== Trp-Thr ==

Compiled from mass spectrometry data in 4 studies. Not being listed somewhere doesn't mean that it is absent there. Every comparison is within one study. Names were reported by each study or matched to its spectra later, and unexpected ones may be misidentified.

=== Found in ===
- cultured cells (Eggerthella lenta): 1 study
- cultured cells (Fusobacterium nucleatum): 1 study
- jejunum lumen (Homo sapiens): 1 study
- cecal contents (Mus musculus): 1 study
- cecal contents (Mus musculus with Eggerthella lenta): 1 study
- large intestine contents (Mus musculus): 1 study
- large intestine contents (Mus musculus with Eggerthella lenta): 1 study
- small intestine contents (Mus musculus): 1 study
- small intestine contents (Mus musculus with Eggerthella lenta): 1 study

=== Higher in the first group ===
- colorectal cancer vs healthy controls — human feces — 1.6× (n=30)

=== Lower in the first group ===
- 48 h vs 6 h of growth in BHI-R medium — anaerobic liquid cultures of Eggerthella lenta (cells and medium) — 1.7× (n=3)
- 48 h vs 6 h of growth in CHG-R medium — anaerobic liquid cultures of Eggerthella lenta (cells and medium) — 1.9× (n=3)
- 48 h vs 6 h of growth in Mega-R medium — anaerobic liquid cultures of Eggerthella lenta (cells and medium) — 2.1× (n=3)